# NSUN5P2 – Putative methyltransferase NSUN5C in Homo sapiens

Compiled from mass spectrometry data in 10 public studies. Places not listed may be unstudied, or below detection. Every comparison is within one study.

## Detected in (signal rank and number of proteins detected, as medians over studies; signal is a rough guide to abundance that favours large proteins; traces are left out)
lymphoma cell lines  no. 3400 of 9100 (1 study)
CD4+ T cells  no. 3800 of 7700 (2 studies, 3100 to 4400)
mesenchymal stem cells  no. 3800 of 6800 (1 study)
A549 cells  no. 4700 of 7700 (2 studies)

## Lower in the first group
palbociclib 6 days vs 2 days, in human RPE1 cells arrested in G1 with palbociclib: 1.9-fold (n=3)
palbociclib alone (enlarged) vs palbociclib plus Torin1 for 6 days, in human RPE1 cells arrested in G1 with palbociclib: 1.6-fold (n=3)

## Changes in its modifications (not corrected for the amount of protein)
S143 phosphorylation (Q63ZY6): PIM3 overexpression vs control, in human liver cancer cells: 1.7-fold lower (n=3)
T258 phosphorylation (Q63ZY6): MRTX1257 (24 h) vs DMSO, in human MIA PaCa-2 pancreatic cancer cells: 1.3-fold lower (n=4)
T258 phosphorylation (Q63ZY6): kinase-dead DYRK1A(K188R)-SFB vs wild-type DYRK1A-SFB overexpression, in human RPE-1 retinal pigment epithelial cells: 1.6-fold lower (n=4)